Arhgap8 Rho GTPase-activating protein 8 in Mus musculus [Q9CXP4]

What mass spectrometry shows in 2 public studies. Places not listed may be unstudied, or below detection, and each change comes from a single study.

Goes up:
  Lsd1 knockout vs wild type, in mouse CCE embryonic stem cells: 1.7-fold (n=4)

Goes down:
  wild-type LSD1 rescue vs Lsd1 knockout, in mouse CCE embryonic stem cells: 1.6-fold (n=4)
  catalytic-mutant LSD1 (A540E/K662A) rescue vs Lsd1 knockout, in mouse CCE embryonic stem cells: 1.8-fold (n=4)
  48 h vs 0 h, in mouse embryonic stem cell-derived gastruloids: quantified only in 0 h (n=3)
  72 h vs 0 h, in mouse embryonic stem cell-derived gastruloids: quantified only in 0 h (n=3)
  96 h vs 0 h, in mouse embryonic stem cell-derived gastruloids: quantified only in 0 h (n=3)
  120 h vs 0 h, in mouse embryonic stem cell-derived gastruloids: quantified only in 0 h (n=3)